**Oryza sativa Os06g0223800 – Os06g0223800 protein**

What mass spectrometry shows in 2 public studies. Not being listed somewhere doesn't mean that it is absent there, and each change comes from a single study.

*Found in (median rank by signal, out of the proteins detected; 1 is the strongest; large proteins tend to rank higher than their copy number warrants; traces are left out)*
- shoot	rank 640 of 4300 (1 study)
- shoot (Oryza sativa with Rhizoctonia solani)	rank 690 of 4300 (1 study)
- seedling	rank 2100 of 4200 (1 study)

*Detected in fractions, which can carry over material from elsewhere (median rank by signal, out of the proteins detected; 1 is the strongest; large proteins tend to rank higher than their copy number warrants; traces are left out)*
- shoot, extracellular vesicles	rank 440 of 3900 (1 study)
- shoot, extracellular vesicles (Oryza sativa with Rhizoctonia solani)	rank 560 of 3300 (1 study)